Pseudomonas aeruginosa Probable ferredoxin reductase (PA4331)

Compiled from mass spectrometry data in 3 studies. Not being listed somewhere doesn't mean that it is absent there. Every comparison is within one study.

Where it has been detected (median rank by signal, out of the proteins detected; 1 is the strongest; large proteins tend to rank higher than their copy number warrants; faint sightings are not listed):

* cultured cells [#1900 of 3400 (3 studies, 1800 to 2800)]

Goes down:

* Pseudomonas aeruginosa cultured in LB medium to early stationary phase | oxaborole-resistant mutant 10 vs wild type | 1.6× (n=4)
* Pseudomonas aeruginosa cultured in LB medium to early stationary phase | oxaborole-resistant mutant 11 vs wild type | 1.6× (n=4)